Title: F6I1.13 (Small ribosomal subunit protein mS29) in Arabidopsis thaliana [Q8W4K2]

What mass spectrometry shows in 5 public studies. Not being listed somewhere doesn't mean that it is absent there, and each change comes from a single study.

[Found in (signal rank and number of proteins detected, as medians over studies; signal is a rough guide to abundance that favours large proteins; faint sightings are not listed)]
  mature pollen — #1100 of 3700 (1 study)
  whole plant — #2300 of 10000 (1 study)
  seed — #4300 of 7800 (1 study)

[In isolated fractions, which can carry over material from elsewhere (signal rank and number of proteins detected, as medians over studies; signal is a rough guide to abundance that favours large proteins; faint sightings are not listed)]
  seed, polysomes — #1300 of 5300 (1 study)
  cell suspension culture, soluble fraction — #1400 of 6000 (1 study)

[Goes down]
  Cvi-0 vs Col-0, imbibed seeds, polysomal fraction — seeds of Arabidopsis thaliana accession Cvi-0 vs seeds of Arabidopsis thaliana accession Col-0 — 4.1-fold (n=3)